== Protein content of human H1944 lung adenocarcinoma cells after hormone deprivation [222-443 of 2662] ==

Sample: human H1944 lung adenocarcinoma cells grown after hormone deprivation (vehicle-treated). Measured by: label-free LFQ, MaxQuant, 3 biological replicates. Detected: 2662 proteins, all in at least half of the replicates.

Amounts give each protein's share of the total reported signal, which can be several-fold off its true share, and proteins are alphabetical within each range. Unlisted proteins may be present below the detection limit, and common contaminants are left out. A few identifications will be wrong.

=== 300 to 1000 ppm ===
ACAT1
ADAR
AGR2
AHCY
AHCYL2
AKR1A1
ALDH1A1
ALDH3A1
ALDOC
ALYREF
ANP32B
ANP32E
APEX1
ARCN1
ARF1/ARF3
ATP1A1
ATP2A2
ATP5F1D
ATP5MG
ATP5PB
ATP5PD
ATP5PF
BANF1
BCAP31
BCAT2
BSG
BTF3
CBR1
CBX3
CCT5
CCT7
CCT8
CD44
CDH17
CKAP4
CNBP
CNPY2
COX5A
COX5B
COX6B1
COX6C
CPSF6
CS
CTTN
CYB5A
CYB5B
CYC1
DBI
DDOST
DDX1
DDX3X/DDX3Y
DDX5
DECR1
DHX9
DSTN
DYNC1I2
DYNLL1
ECH1
EEF1B2
EIF2S1
EIF2S3/EIF2S3B
EIF3A
EIF4B
EIF4E
EIF4G1
EPB41
EPHX1
EPRS1
ERH
ERP29
ETFA
EWSR1
FASN
FAU
FBL
FH
FKBP4
FUBP1
G3BP1
G3BP2
GANAB
GLRX
H2AZ2/H2AZ1
HINT1
HLA-A
HM13
HMGB2
HNRNPA0
HNRNPAB
HNRNPF
HNRNPM
HSPB1
HYOU1
IDH2
IDI1
ILF2
ILF3
ISG15
ITGB1
KHDRBS1
KPNB1
KRT7
LAMP1
LASP1
LGALS3
LMAN1
LRRC59
MACROH2A1
MANF
MATR3
MGST1
MSN
MT-CO2
MVP
MYH14
MYH9
NACA
NAP1L1
NARS1
NDUFA4
NME1
NNMT
NOP56
NOP58
NSUN2
NUMA1
PABPC1
PARP1
PCBP2
PCNA
PCNP
PDCD6
PDLIM5
PGAM5
PPP2R1A
PRDX2
PRDX5
PRKCSH
PRKDC
PSMA1
PSMA5
PSMA6
PSMA7
PSMB4
PSMD2
PTGR1
RAB1A
RAB2A
RAB6A/RAB6B
RBM25
RBM8A
RPL11
RPL13A
RPL18A
RPL21
RPL22
RPL24
RPL26
RPL27
RPL28
RPL34
RPL35
RPL36
RPL9
RPS10/RPS10P5
RPS12
RPS15
RPS16
RPS17
RPS2
RPS21
RPS23
RPS24
RPS26/RPS26P11
RPS28
RPS7
RPS9
RRBP1
RTN4
S100A10
SERPINH1
SHMT2
SLC25A1
SLC25A5
SLIRP
SND1
SNRPD1
SQOR
SRSF1
SRSF2
SRSF3
SRSF6
SRSF7
SSB
SSBP1
STIP1
SUB1
SULT1A3/SULT1A4
SYNCRIP
TAF15
TARS1
TFRC
TGM2
TMED10
TMPO
TOP1
TPR
TPT1
TRA2B
TRIM28
UBE2L3
UBE2N/UBE2NL
UGT1A6
UQCRC1
UQCRC2
UQCRH
VAPA
VARS1
VDAC2
VIM
YBX3
YWHAH